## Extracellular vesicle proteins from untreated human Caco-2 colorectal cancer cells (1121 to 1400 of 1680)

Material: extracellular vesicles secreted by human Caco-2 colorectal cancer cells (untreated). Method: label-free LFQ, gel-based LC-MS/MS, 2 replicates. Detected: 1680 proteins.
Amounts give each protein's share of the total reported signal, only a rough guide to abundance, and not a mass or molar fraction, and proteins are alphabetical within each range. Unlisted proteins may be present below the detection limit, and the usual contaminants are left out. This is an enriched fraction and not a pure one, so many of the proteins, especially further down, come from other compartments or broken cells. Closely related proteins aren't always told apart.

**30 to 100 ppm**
• ATP-binding cassette sub-family F member 1 (ABCF1) [Q8NE71] [known location: cytoplasm and nucleus]
• Abl interactor 1 (ABI1) [Q8IZP0] [known location: cytoplasm and nucleus]
• Beta-actin-like protein 2 (ACTBL2) [Q562R1] [known location: cytoplasm and cytoskeleton]
• Aminoacyl tRNA synthase complex-interacting multifunctional protein 2 (AIMP2) [Q13155] [known location: cytoplasm and cytosol]
• Anaphase-promoting complex subunit 1 (ANAPC1) [Q9H1A4]
• Adipocyte plasma membrane-associated protein (APMAP) [Q9HDC9] [known location: membrane]
• Arf-GAP with Rho-GAP domain, ANK repeat and PH domain-containing protein 1 (ARAP1) [Q96P48] [known location: cytoplasm and Golgi]
• Rho guanine nucleotide exchange factor 1 (ARHGEF1) [Q92888] [known location: cytoplasm and membrane]
• Beta-arrestin-1 (ARRB1) [P49407] [known location: cytoplasm and nucleus]
• Acid ceramidase (ASAH1) [Q13510] [known location: lysosome and secreted]
• Polyamine-transporting ATPase 13A3 (ATP13A3) [Q9H7F0] [known location: recycling endosome membrane and early endosome membrane]
• Phospholipid-transporting ATPase IC (ATP8B1/ATP8B4/ATP10A) [O43520] [known location: cell membrane and apical cell membrane]
• Ataxin-10 (ATXN10) [Q9UBB4] [known location: cytoplasm and perinuclear region]
• Bleomycin hydrolase (BLMH) [Q13867] [known location: cytoplasm and cytoplasmic granule]
• BolA-like protein 2 (BOLA2) [Q9H3K6] [known location: cytoplasm and nucleus]
• 3'(2'),5'-bisphosphate nucleotidase 1 (BPNT1) [O95861]
• Serine/threonine-protein kinase MRCK beta (CDC42BPB) [Q9Y5S2] [known location: cytoplasm and cell membrane]
• Battenin (CLN3) [Q13286] [known location: lysosome and late endosome]
• UMP-CMP kinase (CMPK1) [P30085] [known location: nucleus and cytoplasm]
• Collagen alpha-1(VI) chain (COL6A1) [P12109] [known location: secreted and extracellular space]
• Casein kinase I isoform gamma-3 (CSNK1G3) [Q9Y6M4] [known location: cytoplasm]
• Casein kinase II subunit alpha' (CSNK2A2) [P19784] [known location: nucleus and cytoplasm]
• C-terminal-binding protein 2 (CTBP2) [P56545] [known location: nucleus and synapse]
• Cathepsin L2 (CTSV/CTSL3P/CTSK) [O60911] [known location: lysosome]
• Dynactin subunit 2 (DCTN2) [Q13561] [known location: cytoplasm and cytoskeleton]
• ATP-dependent RNA helicase DDX19A (DDX19A/DDX19B) [Q9NUU7] [known location: cytoplasm and nucleus]
• Exosome complex exonuclease RRP44 (DIS3) [Q9Y2L1] [known location: cytoplasm and nucleus]
• Dipeptidyl peptidase 9 (DPP9) [Q86TI2] [known location: cytoplasm and cytosol]
• Dual specificity protein phosphatase 3 (DUSP3) [P51452] [known location: nucleus and cytoplasm]
• Cytoplasmic dynein 1 intermediate chain 2 (DYNC1I2) [Q13409] [known location: cytoplasm and cytoskeleton]
• Cytoplasmic dynein 1 light intermediate chain 1 (DYNC1LI1) [Q9Y6G9] [known location: cytoplasm and chromosome]
• Dynein light chain roadblock-type 1 (DYNLRB1/DYNLRB2) [Q9NP97] [known location: cytoplasm and cytoskeleton]
• Enhancer of mRNA-decapping protein 4 (EDC4) [Q6P2E9] [known location: cytoplasm and p-body]
• Protein enabled homolog (ENAH/EVL) [Q8N8S7] [known location: cytoplasm and cytoskeleton]
• Gamma-enolase (ENO2) [P09104] [known location: cytoplasm and cell membrane]
• Ephrin type-B receptor 2 (EPHB2) [P29323] [known location: cell membrane and cell projection]
• Epidermal growth factor receptor substrate 15-like 1 (EPS15L1) [Q9UBC2] [known location: cell membrane and nucleus]
• Receptor tyrosine-protein kinase erbB-3 (ERBB3) [P21860] [known location: cell membrane and secreted]
• Erbin (ERBIN) [Q96RT1] [known location: cell junction and hemidesmosome]
• Erlin-1 (ERLIN1/ERLIN2) [O75477] [known location: endoplasmic reticulum]
• Ewing's tumor-associated antigen 1 (ETAA1) [Q9NY74] [known location: nucleus]
• Flap endonuclease 1 (FEN1) [P39748] [known location: nucleus and nucleolus]
• Tissue alpha-L-fucosidase (FUCA1) [P04066] [known location: lysosome]
• Galactocerebrosidase (GALC) [P54803] [known location: lysosome]
• GTPase-activating protein and VPS9 domain-containing protein 1 (GAPVD1) [Q14C86] [known location: membrane and endosome]
• Glyoxylate reductase/hydroxypyruvate reductase (GRHPR) [Q9UBQ7]
• Beta-adrenergic receptor kinase 1 (GRK2/GRK3) [P25098] [known location: cytoplasm and cell membrane]
• Histone H1.3 (H1-3) [P16402] [known location: nucleus and chromosome]
• HLA class I histocompatibility antigen, B alpha chain (HLA-B) [P01889] [known location: cell membrane and endoplasmic reticulum]
• Heterogeneous nuclear ribonucleoprotein A/B (HNRNPAB) [Q99729] [known location: nucleus and cytoplasm]
• Heterogeneous nuclear ribonucleoprotein U-like protein 1 (HNRNPUL1) [Q9BUJ2] [known location: nucleus]
• Serine protease hepsin (HPN) [P05981] [known location: cell membrane and apical cell membrane]
• Stress-70 protein, mitochondrial (HSPA9) [P38646] [known location: mitochondrion and nucleus]
• Insulin-like growth factor 1 receptor (IGF1R) [P08069] [known location: cell membrane]
• Immunoglobulin superfamily member 8 (IGSF8) [Q969P0] [known location: cell membrane]
• Insulin receptor (INSR) [P06213] [known location: cell membrane and late endosome]
• Integrin alpha-5 (ITGA5) [P08648] [known location: cell membrane and cell junction]
• Lysine--tRNA ligase (KARS1) [Q15046] [known location: cytoplasm and cytosol]
• Far upstream element-binding protein 2 (KHSRP) [Q92945] [known location: nucleus and cytoplasm]
• Kin of IRRE-like protein 1 (KIRREL1) [Q96J84] [known location: cell membrane]
• Importin subunit alpha-5 (KPNA1) [P52294] [known location: cytoplasm and nucleus]
• Importin subunit alpha-4 (KPNA3) [O00505] [known location: cytoplasm and nucleus]
• Leucine-rich repeat-containing G-protein coupled receptor 4 (LGR4) [Q9BXB1] [known location: cell membrane]
• Lipopolysaccharide-responsive and beige-like anchor protein (LRBA) [P50851] [known location: cell membrane and endoplasmic reticulum]
• Acyl-protein thioesterase 1 (LYPLA1) [O75608] [known location: cytoplasm and cell membrane]
• Metastasis-associated in colon cancer protein 1 (MACC1) [Q6ZN28] [known location: cytoplasm and nucleus]
• Microtubule-associated protein 4 (MAP4) [P27816] [known location: cytoplasm and cytoskeleton]
• Mitogen-activated protein kinase 3 (MAPK3) [P27361] [known location: cytoplasm and nucleus]
• Methionine aminopeptidase 1 (METAP1) [P53582] [known location: cytoplasm]
• Matrix metalloproteinase-14 (MMP14) [P50281] [known location: cell membrane and melanosome]
• Serine/threonine-protein kinase mTOR (MTOR) [P42345] [known location: lysosome and endoplasmic reticulum]
• Neurofibromin (NF1) [P21359] [known location: nucleus and nucleolus]
• Omega-amidase NIT2 (NIT2) [Q9NQR4] [known location: cytoplasm]
• RNA cytosine C(5)-methyltransferase NSUN2 (NSUN2) [Q08J23] [known location: nucleus and nucleolus]
• Pterin-4-alpha-carbinolamine dehydratase (PCBD1) [P61457] [known location: cytoplasm and nucleus]
• Programmed cell death protein 4 (PDCD4) [Q53EL6] [known location: nucleus and cytoplasm]
• Proline-, glutamic acid- and leucine-rich protein 1 (PELP1) [Q8IZL8] [known location: nucleus and nucleolus]
• cAMP-dependent protein kinase catalytic subunit alpha (PRKACA/PRKACB) [P17612] [known location: cytoplasm and cell membrane]
• Pre-mRNA-processing factor 6 (PRPF6) [O94906] [known location: nucleus and nucleoplasm]
• Polypyrimidine tract-binding protein 3 (PTBP3) [O95758]
• Prostaglandin reductase 1 (PTGR1) [Q14914] [known location: cytoplasm]
• Tyrosine-protein phosphatase non-receptor type 11 (PTPN11) [Q06124] [known location: cytoplasm and nucleus]
• Ras-related protein Rab-21 (RAB21) [Q9UL25] [known location: endoplasmic reticulum and Golgi]
• Transcription factor p65 (RELA) [Q04206] [known location: nucleus and cytoplasm]
• Large ribosomal subunit protein eL33 (RPL35A) [P18077] [known location: cytoplasm]
• Large ribosomal subunit protein uL6 (RPL9) [P32969] [known location: cytoplasm]
• Ribosomal protein S6 kinase alpha-1 (RPS6KA1) [Q15418] [known location: nucleus and cytoplasm]
• Sterol carrier protein 2 (SCP2) [P22307] [known location: peroxisome and cytoplasm]
• Retinoid-inducible serine carboxypeptidase (SCPEP1) [Q9HB40] [known location: secreted]
• Protein SEC13 homolog (SEC13) [P55735] [known location: cytoplasmic vesicle and copii-coated vesicle membrane]
• Superkiller complex protein 8 (SKIC8) [Q9GZS3] [known location: nucleus and cytoplasm]
• Monocarboxylate transporter 10 (SLC16A10) [Q8TF71] [known location: cell membrane and basolateral cell membrane]
• Large neutral amino acids transporter small subunit 4 (SLC43A2) [Q8N370] [known location: cell membrane and basolateral cell membrane]
• High affinity cationic amino acid transporter 1 (SLC7A1) [P30825] [known location: cell membrane]
• Sorting nexin-12 (SNX12) [Q9UMY4] [known location: membrane]
• Sorting nexin-17 (SNX17) [Q15036] [known location: cytoplasm and early endosome]
• Sorting nexin-27 (SNX27) [Q96L92] [known location: early endosome membrane and cytoplasm]
• Sorting nexin-3 (SNX3) [O60493] [known location: early endosome and cytoplasmic vesicle]
• Spondin-1 (SPON1) [Q9HCB6] [known location: secreted and extracellular space]
• SLIT-ROBO Rho GTPase-activating protein 2 (SRGAP2/SRGAP2C) [O75044] [known location: cell membrane and cell projection]
• Serine/arginine-rich splicing factor 3 (SRSF3) [P84103] [known location: nucleus and cytoplasm]
• Single-stranded DNA-binding protein, mitochondrial (SSBP1) [Q04837] [known location: mitochondrion]
• FACT complex subunit SSRP1 (SSRP1) [Q08945] [known location: nucleus and nucleolus]
• Transmembrane protein 200A (TMEM200A) [Q86VY9] [known location: membrane]
• Mechanosensitive cation channel TMEM63A (TMEM63A) [O94886] [known location: lysosome and early endosome membrane]
• Tropomodulin-3 (TMOD3/TMOD1) [Q9NYL9] [known location: cytoplasm and cytoskeleton]
• Transmembrane protease serine 4 (TMPRSS4) [Q9NRS4] [known location: cell membrane and secreted]
• Tumor necrosis factor receptor superfamily member 10B (TNFRSF10B) [O14763] [known location: membrane]
• Transient receptor potential cation channel subfamily M member 4 (TRPM4) [Q8TD43] [known location: cell membrane and endoplasmic reticulum]
• Thioredoxin-interacting protein (TXNIP) [Q9H3M7] [known location: cytoplasm and nucleus]
• Ceramide glucosyltransferase (UGCG) [Q16739] [known location: Golgi]
• Vesicle-associated membrane protein 7 (VAMP7) [P51809] [known location: cytoplasmic vesicle and secretory vesicle membrane]
• Vacuolar protein sorting-associated protein 37C (VPS37C) [A5D8V6] [known location: late endosome membrane]
• Visinin-like protein 1 (VSNL1) [P62760]
• WASH complex subunit 4 (WASHC4) [Q2M389] [known location: early endosome]
• Exportin-5 (XPO5) [Q9HAV4] [known location: nucleus and cytoplasm]
• Zyxin (ZYX) [Q15942] [known location: cytoplasm and cytoskeleton]

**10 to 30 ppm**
• Angiotensin-converting enzyme 2 (ACE2) [Q9BYF1] [known location: secreted and cell membrane]
• Lysosomal acid phosphatase (ACP2) [P11117] [known location: lysosome]
• Fatty acid CoA ligase Acsl3 (ACSL3) [O95573] [known location: mitochondrion and peroxisome]
• Alpha-adducin (ADD1/ADD2) [P35611] [known location: cytoplasm and cytoskeleton]
• Apoptosis inhibitor 5 (API5) [Q9BZZ5] [known location: nucleus and cytoplasm]
• Arginase-1 (ARG1) [P05089] [known location: cytoplasm and cytoplasmic granule]
• Asparagine synthetase [glutamine-hydrolyzing] (ASNS) [P08243]
• Atlastin-2 (ATL2) [Q8NHH9] [known location: endoplasmic reticulum]
• Copper-transporting ATPase 2 (ATP7B) [P35670] [known location: Golgi and late endosome]
• Beta-1,4-galactosyltransferase 4 (B4GALT4) [O60513] [known location: Golgi and secreted]
• Myc box-dependent-interacting protein 1 (BIN1) [O00499] [known location: nucleus and cytoplasm]
• Calcium-binding protein 39-like (CAB39L) [Q9H9S4]
• Calcium-binding and coiled-coil domain-containing protein 2 (CALCOCO2) [Q13137] [known location: cytoplasm and perinuclear region]
• Hsp90 co-chaperone Cdc37 (CDC37) [Q16543] [known location: cytoplasm]
• Cadherin-3 (CDH3) [P22223] [known location: cell membrane]
• Calcium and integrin-binding protein 1 (CIB1) [Q99828] [known location: membrane and cell membrane]
• Cytoskeleton-associated protein 4 (CKAP4) [Q07065] [known location: endoplasmic reticulum and cell membrane]
• Clathrin light chain A (CLTA) [P09496] [known location: cytoplasmic vesicle membrane and membrane]
• Metal transporter CNNM3 (CNNM3) [Q8NE01] [known location: cell membrane]
• Cordon-bleu protein-like 1 (COBLL1) [Q53SF7]
• Procollagen galactosyltransferase 1 (COLGALT1) [Q8NBJ5] [known location: endoplasmic reticulum]
• Serine/threonine-protein phosphatase CPPED1 (CPPED1) [Q9BRF8] [known location: cytoplasm]
• Probable serine carboxypeptidase CPVL (CPVL) [Q9H3G5]
• Carboxy-terminal domain RNA polymerase II polypeptide A small phosphatase 1 (CTDSP1) [Q9GZU7] [known location: nucleus]
• Pro-cathepsin H (CTSH) [P09668] [known location: lysosome]
• Cullin-4A (CUL4A) [Q13619]
• Cullin-5 (CUL5) [Q93034] [known location: nucleus]
• Drebrin-like protein (DBNL) [Q9UJU6] [known location: cytoplasm and cytoskeleton]
• Aromatic-L-amino-acid decarboxylase (DDC) [P20711]
• Dolichyl-diphosphooligosaccharide--protein glycosyltransferase 48 kDa subunit (DDOST) [P39656] [known location: endoplasmic reticulum]
• Deoxyribose-phosphate aldolase (DERA) [Q9Y315] [known location: cytoplasm and cytoplasmic granule]
• Disco-interacting protein 2 homolog A (DIP2A) [Q14689] [known location: cell membrane and mitochondrion]
• Aspartyl aminopeptidase (DNPEP) [Q9ULA0] [known location: cytoplasm]
• Eukaryotic translation initiation factor 4B (EIF4B) [P23588]
• Eukaryotic translation initiation factor 5B (EIF5B) [O60841] [known location: cytoplasm]
• Ephrin type-A receptor 1 (EPHA1) [P21709] [known location: cell membrane]
• Exocyst complex component 2 (EXOC2) [Q96KP1] [known location: midbody and midbody ring]
• FERM, ARHGEF and pleckstrin domain-containing protein 1 (FARP1) [Q9Y4F1] [known location: cell membrane and synapse]
• Fibroblast growth factor receptor 4 (FGFR4) [P22455] [known location: cell membrane and endosome]
• Fumarate hydratase, mitochondrial (FH) [P07954] [known location: mitochondrion and cytoplasm]
• Ketosamine-3-kinase (FN3KRP) [Q9HA64]
• RNA-binding protein FXR1 (FXR1) [P51114] [known location: cytoplasm and cytoplasmic ribonucleoprotein granule]
• UDP-glucose 4-epimerase (GALE) [Q14376]
• N-acetylgalactosamine kinase (GALK2) [Q01415]
• Polypeptide N-acetylgalactosaminyltransferase 1 (GALNT1/GALNT13) [Q10472] [known location: Golgi and secreted]
• Polypeptide N-acetylgalactosaminyltransferase 2 (GALNT2) [Q10471] [known location: Golgi and secreted]
• Glutamate dehydrogenase 1, mitochondrial (GLUD1) [P00367] [known location: mitochondrion and endoplasmic reticulum]
• Glutamine synthetase (GLUL) [P15104] [known location: cytoplasm and cytosol]
• GDP-mannose 4,6 dehydratase (GMDS) [O60547]
• General transcription factor II-I (GTF2I/GTF2IRD2/GTF2IRD2B) [P78347] [known location: cytoplasm and nucleus]
• Glycogen [starch] synthase, muscle (GYS1/GYS2) [P13807]
• HLA class I histocompatibility antigen, C alpha chain (HLA-C) [P10321] [known location: cell membrane and endoplasmic reticulum]
• Histamine N-methyltransferase (HNMT) [P50135] [known location: cytoplasm]
• Protein Hook homolog 1 (HOOK1) [Q9UJC3] [known location: cytoplasm and cytoskeleton]
• Heterochromatin protein 1-binding protein 3 (HP1BP3) [Q5SSJ5] [known location: nucleus and chromosome]
• Hyccin (HYCC1) [Q9BYI3] [known location: cytoplasm and cytosol]
• Gamma-interferon-inducible lysosomal thiol reductase (IFI30) [P13284] [known location: secreted and lysosome]
• Importin-4 (IPO4) [Q8TEX9] [known location: cytoplasm and nucleus]
• Importin-9 (IPO9) [Q96P70] [known location: cytoplasm and nucleus]
• KH domain-containing, RNA-binding, signal transduction-associated protein 1 (KHDRBS1/KHDRBS2) [Q07666] [known location: nucleus and cytoplasm]
• Dyslexia-associated protein KIAA0319-like protein (KIAA0319L) [Q8IZA0] [known location: cytoplasmic granule membrane and Golgi]
• Importin subunit alpha-3 (KPNA4) [O00629] [known location: cytoplasm and nucleus]
• Laminin subunit beta-2 (LAMB2) [P55268] [known location: secreted and extracellular space]
• Ragulator complex protein LAMTOR1 (LAMTOR1) [Q6IAA8] [known location: lysosome and late endosome membrane]
• Glutathione S-transferase LANCL1 (LANCL1) [O43813] [known location: cytoplasm and cell membrane]
• Galectin-8 (LGALS8) [O00214] [known location: cytoplasmic vesicle and cytoplasm]
• Legumain (LGMN) [Q99538] [known location: lysosome]
• LLGL scribble cell polarity complex component 2 (LLGL2) [Q6P1M3] [known location: cytoplasm]
• Leucyl-cystinyl aminopeptidase (LNPEP) [Q9UIQ6] [known location: cell membrane and secreted]
• Leucine-rich repeat-containing protein 57 (LRRC57) [Q8N9N7] [known location: membrane]
• Dual specificity mitogen-activated protein kinase kinase 1 (MAP2K1) [Q02750] [known location: cytoplasm and cytoskeleton]
• MARCKS-related protein (MARCKSL1) [P49006] [known location: cytoplasm and cytoskeleton]
• MTOR-associated protein MEAK7 (MEAK7) [Q6P9B6] [known location: membrane and cytoplasm]
• Alpha-1,3-mannosyl-glycoprotein 2-beta-N-acetylglucosaminyltransferase (MGAT1) [P26572] [known location: Golgi and cytoplasm]
• Mucin-17 (MUC17) [Q685J3] [known location: cell membrane and secreted]
• Diphosphomevalonate decarboxylase (MVD) [P53602] [known location: cytoplasm]
• Asparagine--tRNA ligase, cytoplasmic (NARS1) [O43776] [known location: cytoplasm]
• Nuclear cap-binding protein subunit 1 (NCBP1) [Q09161] [known location: nucleus and cytoplasm]
• E3 ubiquitin-protein ligase NEDD4-like (NEDD4L) [Q96PU5] [known location: cytoplasm and Golgi]
• NHL repeat-containing protein 2 (NHLRC2) [Q8NBF2] [known location: cytoplasm and cytosol]
• Diphosphoinositol polyphosphate phosphohydrolase 2 (NUDT4) [Q9NZJ9] [known location: cytoplasm]
• Nuclear pore complex protein Nup205 (NUP205) [Q92621] [known location: nucleus and nuclear pore complex]
• Nuclear pore complex protein Nup93 (NUP93) [Q8N1F7] [known location: nucleus and nuclear pore complex]
• Platelet-activating factor acetylhydrolase IB subunit alpha1 (PAFAH1B3) [Q15102] [known location: cytoplasm]
• Protein-L-isoaspartate(D-aspartate) O-methyltransferase (PCMT1) [P22061] [known location: cytoplasm and cytosol]
• Ethanolamine-phosphate cytidylyltransferase (PCYT2) [Q99447]
• Phosphoribosylformylglycinamidine synthase (PFAS) [O15067] [known location: cytoplasm]
• Phosphoacetylglucosamine mutase (PGM3) [O95394]
• 1-phosphatidylinositol 4,5-bisphosphate phosphodiesterase delta-3 (PLCD3) [Q8N3E9] [known location: membrane and cytoplasm]
• Plexin-A1 (PLXNA1) [Q9UIW2] [known location: cell membrane]
• Xaa-Arg dipeptidase (PM20D2) [Q8IYS1]
• Probable thioesterase PNKD (PNKD) [Q8N490] [known location: cell membrane and mitochondrion]
• Purine nucleoside phosphorylase (PNP) [P00491] [known location: cytoplasm]
• NADPH--cytochrome P450 reductase (POR) [P16435] [known location: endoplasmic reticulum]
• Peptidyl-prolyl cis-trans isomerase D (PPID) [Q08752] [known location: cytoplasm and nucleus]
• Periplakin (PPL) [O60437] [known location: cell junction and desmosome]
• Serine/threonine-protein phosphatase 2A 55 kDa regulatory subunit B alpha isoform (PPP2R2A/PPP2R2C/PPP2R2B) [P63151]
• Serine/threonine-protein phosphatase 6 catalytic subunit (PPP6C) [O00743] [known location: mitochondrion and cytoplasm]
• Peroxiredoxin-5, mitochondrial (PRDX5) [P30044] [known location: mitochondrion and cytoplasm]
• 5'-AMP-activated protein kinase catalytic subunit alpha-1 (PRKAA1/PRKAA2) [Q13131] [known location: cytoplasm and nucleus]
• 5'-AMP-activated protein kinase subunit gamma-1 (PRKAG1/PRKAG2) [P54619]
• Protein kinase C zeta type (PRKCZ) [Q05513] [known location: cytoplasm and endosome]
• Ribose-phosphate pyrophosphokinase 1 (PRPS1) [P60891]
• Peroxiredoxin-like 2A (PRXL2A) [Q9BRX8] [known location: cytoplasm and secreted]
• Tyrosine-protein phosphatase non-receptor type 6 (PTPN6) [P29350] [known location: cytoplasm and nucleus]
• Ras-related protein Rab-18 (RAB18) [Q9NP72] [known location: endoplasmic reticulum and Golgi]
• RNA-binding protein Raly (RALY) [Q9UKM9] [known location: nucleus]
• Ras-related protein Rap-1A (RAP1A) [P62834] [known location: cell membrane and cytoplasm]
• RNA-binding protein 14 (RBM14) [Q96PK6] [known location: nucleus and nucleolus]
• RNA-binding protein 39 (RBM39) [Q14498] [known location: nucleus]
• RNA-binding protein 4 (RBM4/RBM4B) [Q9BWF3] [known location: nucleus and nucleolus]
• Retinol-binding protein 2 (RBP2) [P50120] [known location: cytoplasm]
• Protein RER1 (RER1) [O15258] [known location: Golgi]
• Rho family-interacting cell polarization regulator 1 (RIPOR1) [Q6ZS17] [known location: cytoplasm and Golgi]
• E3 ubiquitin-protein ligase RNF13 (RNF13) [O43567] [known location: endoplasmic reticulum and late endosome membrane]
• Small ribosomal subunit protein uS15 (RPS13) [P62277] [known location: cytoplasm and nucleus]
• Small ribosomal subunit protein eS28 (RPS28) [P62857] [known location: cytoplasm and cytosol]
• Protein S100-A13 (S100A13) [Q99584] [known location: cytoplasm and secreted]
• Ribosome maturation protein SBDS (SBDS) [Q9Y3A5] [known location: cytoplasm and nucleus]
• Secernin-1 (SCRN1) [Q12765] [known location: cytoplasm]
• Secernin-2 (SCRN2) [Q96FV2]
• Plasma serine protease inhibitor (SERPINA5) [P05154] [known location: secreted and extracellular space]
• Protein SET (SET) [Q01105] [known location: cytoplasm and cytosol]
• Small glutamine-rich tetratricopeptide repeat-containing protein alpha (SGTA) [O43765] [known location: cytoplasm and nucleus]
• Serine hydroxymethyltransferase, mitochondrial (SHMT2) [P34897] [known location: mitochondrion and cytoplasm]
• Superkiller complex protein 3 (SKIC3) [Q6PGP7] [known location: cytoplasm and nucleus]
• Monocarboxylate transporter 4 (SLC16A3) [O15427] [known location: cell membrane and basolateral cell membrane]
• Equilibrative nucleoside transporter 2 (SLC29A2) [Q14542] [known location: apical cell membrane and basolateral cell membrane]
• Solute carrier family 35 member F2 (SLC35F2) [Q8IXU6] [known location: membrane]
• Solute carrier family 49 member 4 (SLC49A4) [Q96SL1] [known location: lysosome]
• Y+L amino acid transporter 2 (SLC7A6) [Q92536] [known location: cell membrane]
• Structural maintenance of chromosomes protein 1A (SMC1A) [Q14683] [known location: nucleus and chromosome]
• Small nuclear ribonucleoprotein F (SNRPF) [P62306] [known location: cytoplasm and cytosol]
• Sorting nexin-18 (SNX18) [Q96RF0] [known location: endomembrane system and endosome membrane]
• Protein spinster homolog 1 (SPNS1) [Q9H2V7] [known location: lysosome and mitochondrion]
• Signal recognition particle subunit SRP68 (SRP68) [Q9UHB9] [known location: cytoplasm and nucleus]
• Signal recognition particle 9 kDa protein (SRP9) [P49458] [known location: cytoplasm]
• Serrate RNA effector molecule homolog (SRRT) [Q9BXP5] [known location: nucleus and nucleoplasm]
• Serine/arginine-rich splicing factor 1 (SRSF1) [Q07955] [known location: cytoplasm and nucleus]
• Transcription elongation factor SPT5 (SUPT5H) [O00267] [known location: nucleus]
• Switch-associated protein 70 (SWAP70) [Q9UH65] [known location: cytoplasm and cell membrane]
• Tax1-binding protein 1 (TAX1BP1) [Q86VP1] [known location: cytoplasm and mitochondrion]
• Tubulin-specific chaperone A (TBCA) [O75347] [known location: cytoplasm and cytoskeleton]
• Teneurin-3 (TENM3) [Q9P273] [known location: cell membrane and cell projection]
• Metalloproteinase inhibitor 3 (TIMP3) [P35625] [known location: secreted and extracellular space]
• Transmembrane protein 176B (TMEM176B) [Q3YBM2] [known location: nucleus]
• TRAF2 and NCK-interacting protein kinase (TNIK) [Q9UKE5] [known location: nucleus and cytoplasm]
• Target of Myb1 membrane trafficking protein (TOM1) [O60784] [known location: cytoplasm and endosome membrane]
• TOM1-like protein 1 (TOM1L1) [O75674] [known location: Golgi and endosome membrane]
• TOM1-like protein 2 (TOM1L2) [Q6ZVM7]
• DNA topoisomerase 2-alpha (TOP2A) [P11388] [known location: cytoplasm and nucleus]
• Tripeptidyl-peptidase 2 (TPP2) [P29144] [known location: cytoplasm and nucleus]
• Tetratricopeptide repeat protein 38 (TTC38) [Q5R3I4]
• Protein tweety homolog 3 (TTYH3) [Q9C0H2] [known location: cell membrane]
• Thioredoxin-like protein 1 (TXNL1) [O43396] [known location: cytoplasm and nucleus]
• Splicing factor U2AF 65 kDa subunit (U2AF2) [P26368] [known location: nucleus]
• Uridine 5'-monophosphate synthase (UMPS) [P11172]
• Protein unc-45 homolog A (UNC45A) [Q9H3U1] [known location: cytoplasm and perinuclear region]
• Vacuolar protein sorting-associated protein 11 homolog (VPS11) [Q9H270] [known location: endosome and late endosome membrane]
• WASH complex subunit 5 (WASHC5) [Q12768] [known location: cytoplasm and cytosol]
• Y-box-binding protein 1 (YBX1) [P67809] [known location: cytoplasm and nucleus]
• Zinc finger CCCH domain-containing protein 15 (ZC3H15) [Q8WU90] [known location: cytoplasm and nucleus]
• Palmitoyltransferase ZDHHC20 (ZDHHC20) [Q5W0Z9] [known location: Golgi and cell membrane]